**BCAL2828 – Exported protein, Burkholderia cenocepacia**

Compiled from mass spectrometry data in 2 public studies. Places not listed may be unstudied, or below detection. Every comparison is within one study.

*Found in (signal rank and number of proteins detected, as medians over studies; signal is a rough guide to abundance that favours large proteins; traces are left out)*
• cultured cells [rank 450 of 2200 (2 studies, 190 to 700)]

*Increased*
• Burkholderia cenocepacia K56-2 whole cells grown in LB | pglL complemented vs pglL deletion | 1.6× (n=5)

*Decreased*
• Burkholderia cenocepacia K56-2 whole cells grown in LB | pglL deletion vs wild type | 1.9× (n=5)
• Burkholderia cenocepacia K56-2 whole cells grown in LB | OGC deletion vs wild type | 2.3× (n=5)
• Burkholderia cenocepacia K56-2 whole cells grown in LB | pglL and OGC double deletion vs wild type | 1.9× (n=5)